Ubr1 (E3 ubiquitin-protein ligase UBR1), Drosophila melanogaster [Q9VX91]

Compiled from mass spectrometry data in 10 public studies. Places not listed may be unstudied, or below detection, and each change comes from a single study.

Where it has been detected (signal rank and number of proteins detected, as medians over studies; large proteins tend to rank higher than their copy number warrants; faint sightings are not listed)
- S2R+ cells  #680 of 4200 (1 study)
- testis  #910 of 5700 (1 study)
- preblastoderm embryo extract  #1200 of 2500 (1 study)
- midgut  #1500 of 2400 (1 study)
- prepupa  #2700 of 6900 (1 study)
- larva  #3100 of 5100 (2 studies, 2900 to 3400)
- head  #3400 of 5800 (2 studies, 3200 to 3600)

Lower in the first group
- POLγ exonuclease-deficient mtDNA mutator vs tamas wild-type control [fat body of third instar Drosophila melanogaster larvae]: 1.7× (n=4)

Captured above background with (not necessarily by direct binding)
- anti-BRP immunoprecipitation vs IgG control [immunoprecipitates from synaptosome preparations of adult Drosophila melanogaster heads]: 9× (n=4)
- dSTING-MiniTurbo pull-down vs EGFP control [streptavidin pull-downs of biotinylated proteins from Drosophila S2 cells]: 2.3× (n=6)